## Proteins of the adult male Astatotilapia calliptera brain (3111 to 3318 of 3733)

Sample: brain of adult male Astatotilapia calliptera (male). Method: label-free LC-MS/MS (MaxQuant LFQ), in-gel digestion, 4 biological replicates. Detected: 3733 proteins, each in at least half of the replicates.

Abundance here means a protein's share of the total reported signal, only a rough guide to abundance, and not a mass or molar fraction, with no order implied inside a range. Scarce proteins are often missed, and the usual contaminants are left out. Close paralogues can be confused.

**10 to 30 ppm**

| gene or accession | protein id | name |
| --- | --- | --- |
| agap1 | ENSACLP00000009630.1 | ArfGAP with GTPase domain, an |
| alg5 | ENSACLP00000004557.1 | ALG5 dolichyl-phosphate beta-gl |
| ap3s2 | ENSACLP00000028718.1 | adaptor related protein complex |
| APBA1 | ENSACLP00000025923.1 | amyloid beta precursor protein b |
| atg5 | ENSACLP00000006022.1 | autophagy related 5 |
| bpifcl | ENSACLP00000031756.1 | lipopolysaccharide-binding p |
| brcc3 | ENSACLP00000001733.1 | BRCA1/BRCA2-containing complex |
| c3b.2 | ENSACLP00000016006.1 | complement component c3b, tande |
| cavin1b | ENSACLP00000000803.1 | caveolae-associated protein |
| cavin2a | ENSACLP00000006404.1 | caveolae-associated protein |
| chp1 | ENSACLP00000040602.1 | calcineurin like EF-hand protei |
| clmn | ENSACLP00000011558.1 | interaptin-like |
| col1a1b | ENSACLP00000039222.1 | collagen, type I, alpha 1b |
| col1a2 | ENSACLP00000035735.1 | collagen, type I, alpha 2 |
| ctnnd2a | ENSACLP00000030535.1 | catenin delta-2-like |
| DDRGK1 | ENSACLP00000010990.1 | DDRGK domain containing 1 |
| dennd4b | ENSACLP00000022105.1 | DENN domain containing 4B |
| dgkh | ENSACLP00000016115.1 | diacylglycerol kinase eta |
| DGKQ | ENSACLP00000024120.1 | diacylglycerol kinase theta |
| dnal1 | ENSACLP00000028082.1 | dynein axonemal light chain 1 |
| elfn1b | ENSACLP00000006785.1 | protein ELFN1-like |
| ENSACLP00000004632.1 | ENSACLP00000004632.1 | ubiquitin-conjugating enzyme E2 R1-like |
| ENSACLP00000006326.1 | ENSACLP00000006326.1 | rho family-interacting cell polarization regulat |
| ENSACLP00000010860.1 | ENSACLP00000010860.1 | tumor suppressor candidate 5 homolog |
| ENSACLP00000015113.1 | ENSACLP00000015113.1 |  |
| ENSACLP00000024613.1 | ENSACLP00000024613.1 |  |
| ENSACLP00000028502.1 | ENSACLP00000028502.1 |  |
| ENSACLP00000030832.1 | ENSACLP00000030832.1 |  |
| ENSACLP00000031709.1 | ENSACLP00000031709.1 |  |
| ENSACLP00000036815.1 | ENSACLP00000036815.1 | fetuin-B-like |
| exoc1 | ENSACLP00000022899.1 | exocyst complex component 1 |
| HOOK3 | ENSACLP00000030222.1 | hook microtubule tethering pro |
| hsd17b8 | ENSACLP00000029161.1 | hydroxysteroid 17-beta dehydr |
| hspg2 | ENSACLP00000032078.1 | heparan sulfate proteoglycan 2 |
| hyi | ENSACLP00000005078.1 | hydroxypyruvate isomerase (putat |
| iba57 | ENSACLP00000025420.1 | iron-sulfur cluster assembly f |
| insrb | ENSACLP00000031557.1 | insulin receptor-like |
| iqgap1 | ENSACLP00000011736.1 | IQ motif containing GTPase activ |
| kif1b | ENSACLP00000038121.1 | kinesin family member 1B |
| lama4 | ENSACLP00000028180.1 | laminin subunit alpha 4 |
| lipf | ENSACLP00000023884.1 | lysosomal acid lipase/cholesteryl e |
| lsm3 | ENSACLP00000002504.1 | LSM3 homolog, U6 small nuclear |
| luc7l3 | ENSACLP00000003710.1 | LUC7 like 3 pre-mRNA splicing |
| micu1 | ENSACLP00000038608.1 | mitochondrial calcium uptake |
| mon2 | ENSACLP00000038647.1 | MON2 homolog, regulator of endo |
| mtmr9 | ENSACLP00000017193.1 | myotubularin related protein 9 |
| mturn | ENSACLP00000007348.1 | maturin, neural progenitor di |
| nanp | ENSACLP00000028159.1 | N-acetylneuraminic acid phosphata |
| nsun2 | ENSACLP00000021022.1 | NOP2/Sun RNA methyltransferas |
| nudt12 | ENSACLP00000037206.1 | nudix hydrolase 12 |
| nup93 | ENSACLP00000017051.1 | nucleoporin 93 |
| osbp2 | ENSACLP00000026516.1 | oxysterol binding protein 2 |
| pak2a | ENSACLP00000008009.1 | serine/threonine-protein kina |
| palm2akap2 | ENSACLP00000036587.1 | palm2 and akap2 fusion |
| pbdc1 | ENSACLP00000015781.1 | polysaccharide biosynthesis dom |
| phf5a | ENSACLP00000028220.1 | PHD finger protein 5A |
| pi4kab | ENSACLP00000015088.1 | phosphatidylinositol 4-kinas |
| plcg1 | ENSACLP00000038926.1 | phospholipase C gamma 1 |
| ppp1r9a | ENSACLP00000035892.1 | protein phosphatase 1 regula |
| ppp1r9ba | ENSACLP00000013249.1 | protein phosphatase 1, regu |
| rab34a | ENSACLP00000007537.1 | RAB34, member RAS oncogene f |
| rbm8a | ENSACLP00000014099.1 | RNA binding motif protein 8A |
| RRAGC | ENSACLP00000000748.1 | Ras related GTP binding C |
| rrbp1a | ENSACLP00000037664.1 | ribosome binding protein 1 |
| shmt1 | ENSACLP00000015215.1 | serine hydroxymethyltransferase |
| si:dkey-178e17.1 | ENSACLP00000015138.1 | solute carrier fam |
| slc6a4a | ENSACLP00000013655.1 | solute carrier family 6 memb |
| slmapa | ENSACLP00000013604.1 | sarcolemma associated protein |
| SRC | ENSACLP00000031831.1 | proto-oncogene tyrosine-protein ki |
| srsf2b | ENSACLP00000026285.1 | serine/arginine-rich splicing fa |
| tbc1d8b | ENSACLP00000010510.1 | TBC1 domain family member 8B |
| TENM2 | ENSACLP00000000581.1 | teneurin transmembrane protein |
| tgfbi | ENSACLP00000022548.1 | transforming growth factor beta i |
| UBE2K | ENSACLP00000023163.1 | ubiquitin-conjugating enzyme E2 |
| ugt8 | ENSACLP00000026242.1 | UDP glycosyltransferase 8 |
| wdr26a | ENSACLP00000008537.1 | WD repeat-containing protein 26 |
| wdr92 | ENSACLP00000038816.1 | WD repeat domain 92 |
| xpo7 | ENSACLP00000015976.1 | exportin 7 |
| znrd2 | ENSACLP00000012699.1 | zinc ribbon domain containing |

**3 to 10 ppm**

| gene or accession | protein id | protein |
| --- | --- | --- |
| aacs | ENSACLP00000028580.1 | acetoacetyl-CoA synthetase |
| adgrl1a | ENSACLP00000032465.1 | adhesion G protein-coupled re |
| aif1l | ENSACLP00000041188.1 | allograft inflammatory factor 1 |
| ankrd29 | ENSACLP00000021203.1 | ankyrin repeat domain 29 |
| anp32e | ENSACLP00000022544.1 | acidic (leucine-rich) nuclea |
| arhgap35a | ENSACLP00000025987.1 | Rho GTPase activating prot |
| arhgap44 | ENSACLP00000034872.1 | Rho GTPase activating protein |
| arhgef10la | ENSACLP00000004457.1 | Rho guanine nucleotide ex |
| babam1 | ENSACLP00000017617.1 | BRISC and BRCA1 A complex mem |
| brinp1 | ENSACLP00000013496.1 | BMP/retinoic acid inducible ne |
| C9orf64 | ENSACLP00000026713.1 | chromosome 12 C9orf64 homol |
| CACNA2D1 | ENSACLP00000036840.1 | calcium voltage-gated channe |
| cart2 | ENSACLP00000010731.1 | cocaine- and amphetamine-regulat |
| cbl | ENSACLP00000031967.1 | Cbl proto-oncogene |
| chchd6a | ENSACLP00000018023.1 | MICOS complex subunit mic25 |
| ciao1 | ENSACLP00000016365.1 | cytosolic iron-sulfur assembly |
| clstn3 | ENSACLP00000036824.1 | calsyntenin 3 |
| cmtm4 | ENSACLP00000036973.1 | CKLF-like MARVEL transmembrane |
| commd6 | ENSACLP00000039582.1 | COMM domain containing 6 |
| commd7 | ENSACLP00000013576.1 | COMM domain containing 7 |
| csnk1g1 | ENSACLP00000018874.1 | casein kinase 1, gamma 1 |
| cstf3 | ENSACLP00000011448.1 | cleavage stimulation factor sub |
| ddx42 | ENSACLP00000037157.1 | DEAD-box helicase 42 |
| dhrs7b | ENSACLP00000010898.1 | dehydrogenase/reductase 7B |
| dhx38 | ENSACLP00000002723.1 | DEAH (Asp-Glu-Ala-His) box poly |
| dis3l2 | ENSACLP00000023316.1 | DIS3 like 3-5 exoribonuclea |
| dlg1l | ENSACLP00000033643.1 | disks large homolog 1-like |
| DMWD | ENSACLP00000025358.1 | DM1 locus, WD repeat containing |
| ehhadh | ENSACLP00000023305.1 | enoyl-CoA hydratase and 3-hyd |
| elp1 | ENSACLP00000022350.1 | elongator complex protein 1 |
| ENSACLP00000007112.1 | ENSACLP00000007112.1 |  |
| ENSACLP00000009141.1 | ENSACLP00000009141.1 |  |
| ENSACLP00000012385.1 | ENSACLP00000012385.1 | cytosolic sulfotransferase 3-like |
| ENSACLP00000014597.1 | ENSACLP00000014597.1 | ictacalcin-like |
| ENSACLP00000019374.1 | ENSACLP00000019374.1 | CKLF-like MARVEL transmembrane domain-containin |
| ENSACLP00000019539.1 | ENSACLP00000019539.1 |  |
| ENSACLP00000020317.1 | ENSACLP00000020317.1 |  |
| ENSACLP00000027769.1 | ENSACLP00000027769.1 |  |
| ENSACLP00000028315.1 | ENSACLP00000028315.1 | sperm autoantigenic protein 17 |
| ENSACLP00000031092.1 | ENSACLP00000031092.1 | acid sensing ion channel subunit 1 |
| ENSACLP00000031599.1 | ENSACLP00000031599.1 | cAMP responsive element binding protein 1 |
| ENSACLP00000032091.1 | ENSACLP00000032091.1 | uncharacterized protein KIAA1211-like |
| ENSACLP00000032982.1 | ENSACLP00000032982.1 | protein phosphatase 3 catalytic subunit alpha |
| ENSACLP00000037494.1 | ENSACLP00000037494.1 |  |
| ENSACLP00000039797.1 | ENSACLP00000039797.1 | calsequestrin-2-like |
| ENSACLP00000040383.1 | ENSACLP00000040383.1 |  |
| FAM107A | ENSACLP00000020935.1 | family with sequence similarit |
| fhl1a | ENSACLP00000000544.1 | four and a half LIM domains 1 |
| fibpa | ENSACLP00000027288.1 | FGF1 intracellular binding prot |
| fmr1 | ENSACLP00000031783.1 | FMRP translational regulator 1 |
| get4 | ENSACLP00000027324.1 | guided entry of tail-anchored p |
| gmpr | ENSACLP00000022677.1 | guanosine monophosphate reducta |
| gpc4 | ENSACLP00000033689.1 | glypican-6-like |
| heatr5b | ENSACLP00000035635.1 | HEAT repeat containing 5B |
| hectd1 | ENSACLP00000024620.1 | HECT domain E3 ubiquitin prot |
| homer2 | ENSACLP00000028716.1 | homer scaffold protein 2 |
| hp1bp3 | ENSACLP00000002903.1 | heterochromatin protein 1, bind |
| idi1 | ENSACLP00000018882.1 | isopentenyl-diphosphate delta isom |
| igbp1 | ENSACLP00000010111.1 | immunoglobulin binding protein 1 |
| ipo9 | ENSACLP00000029283.1 | importin 9 |
| itgb2 | ENSACLP00000036151.1 | integrin beta-2-like |
| itpa | ENSACLP00000019363.1 | inosine triphosphatase |
| KCTD15 | ENSACLP00000026852.1 | BTB/POZ domain-containing pro |
| map2k4b | ENSACLP00000035755.1 | mitogen-activated protein kin |
| map7d1b | ENSACLP00000007220.1 | MAP7 domain containing 1b |
| map7d2a | ENSACLP00000027503.1 | MAP7 domain-containing prote |
| matr3l1.1 | ENSACLP00000023406.1 | matrin 3-like 1.1 |
| mblac1 | ENSACLP00000019191.1 | metallo-beta-lactamase domain co |
| mtmr1a | ENSACLP00000021177.1 | myotubularin-related protein 1-l |
| naalad2 | ENSACLP00000035008.1 | folate hydrolase 1B |
| ndufaf6 | ENSACLP00000004069.1 | NADH:ubiquinone oxidoreducta |
| nelfb | ENSACLP00000028976.1 | negative elongation factor compl |
| neu3.1 | ENSACLP00000025448.1 | neuraminidase 3 |
| ngef | ENSACLP00000033515.1 | neuronal guanine nucleotide exc |
| NHLRC3 | ENSACLP00000001694.1 | NHL repeat containing 3 |
| nop56 | ENSACLP00000017792.1 | NOP56 ribonucleoprotein |
| ntrk3b | ENSACLP00000029171.1 | neurotrophic receptor tyrosin |
| osbpl9 | ENSACLP00000033964.1 | oxysterol binding protein-like |
| oxsm | ENSACLP00000025588.1 | 3-oxoacyl-ACP synthase, mitoch |
| pdia8 | ENSACLP00000009676.1 | protein disulfide-isomerase A |
| pglyrp2 | ENSACLP00000007081.1 | N-acetylmuramoyl-L-alanine am |
| plch2a | ENSACLP00000001593.1 | phospholipase C eta 2 |
| ppm1g | ENSACLP00000013164.1 | protein phosphatase, Mg2+/Mn2+ |
| PPP2R5C | ENSACLP00000024113.1 | protein phosphatase 2 regul |
| prkcab | ENSACLP00000041439.1 | protein kinase C alpha type |
| prrc2c | ENSACLP00000019014.1 | proline-rich coiled-coil 2C |
| prss16 | ENSACLP00000021006.1 | putative serine protease K12 |
| ptena | ENSACLP00000022923.1 | phosphatidylinositol 3,4,5-tri |
| ptprz1a | ENSACLP00000027264.1 | receptor-type tyrosine-protei |
| r3hcc1l | ENSACLP00000031672.1 | R3H domain and coiled-coil co |
| rbb4l | ENSACLP00000000117.1 | histone-binding protein RBBP7 |
| rbfox2 | ENSACLP00000014287.1 | RNA binding protein fox-1 homo |
| rhot1a | ENSACLP00000001720.1 | mitochondrial Rho GTPase 1-A |
| rufy2 | ENSACLP00000012452.1 | RUN and FYVE domain containing |
| scfd2 | ENSACLP00000023723.1 | sec1 family domain containing 2 |
| seh1l | ENSACLP00000013336.1 | SEH1-like (S. cerevisiae) |
| serpinf2a | ENSACLP00000039926.1 | alpha-2-antiplasmin-like |
| setd3 | ENSACLP00000007858.1 | SET domain containing 3, acti |
| shoc2 | ENSACLP00000038047.1 | SHOC2 leucine rich repeat scaff |
| si:ch211-103n10.5 | ENSACLP00000024965.1 |  |
| si:ch211-120g10.1 | ENSACLP00000011750.1 | butyrophilin subfam |
| si:ch211-152c8.4 | ENSACLP00000027339.1 | LYR motif containin |
| si:dkey-103j14.5 | ENSACLP00000003906.1 | isoaspartyl peptid |
| si:dkey-10o6.2 | ENSACLP00000033989.1 | 2-oxoglutarate-depend |
| si:dkey-74k8.3 | ENSACLP00000013759.1 | si:dkey-74k8.3 |
| sipa1l1 | ENSACLP00000038939.1 | signal-induced proliferatio |
| slc1a4 | ENSACLP00000022068.1 | neutral amino acid transporter |
| slka | ENSACLP00000023294.1 | STE20 like kinase |
| slkb | ENSACLP00000008176.1 | STE20-like kinase b |
| snx24 | ENSACLP00000026886.1 | sorting nexin 24 |
| snx4 | ENSACLP00000025881.1 | sorting nexin-4-like |
| spryd7b | ENSACLP00000000753.1 | SPRY domain containing 7 |
| stard10 | ENSACLP00000011376.1 | StAR-related lipid transfer |
| stx6 | ENSACLP00000028925.1 | syntaxin 6 |
| synrg | ENSACLP00000007859.1 | synergin gamma |
| taok1b | ENSACLP00000007914.1 | TAO kinase 1 |
| tardbpl | ENSACLP00000037706.1 | TAR DNA binding protein, lik |
| TBC1D13 | ENSACLP00000009971.1 | TBC1 domain family member 13 |
| tnfaip8l3 | ENSACLP00000027711.1 | TNF alpha induced protein 8 |
| tomm40l | ENSACLP00000004937.1 | mitochondrial import receptor |
| tomm5 | ENSACLP00000014049.1 | translocase of outer mitochond |
| tspan36 | ENSACLP00000024872.1 | tetraspanin-36-like |
| txn2 | ENSACLP00000001688.1 | thioredoxin 2 |
| ube2d1a | ENSACLP00000028776.1 | ubiquitin-conjugating enzym |
| upp1 | ENSACLP00000008264.1 | uridine phosphorylase 1 |
| usp12b | ENSACLP00000028395.1 | ubiquitin specific peptidase |
| vps35l | ENSACLP00000027176.1 | VPS35 endosomal protein sortin |
| xylb | ENSACLP00000025004.1 | xylulokinase |
| zgc:101744 | ENSACLP00000013712.1 | receptor expression-enhan |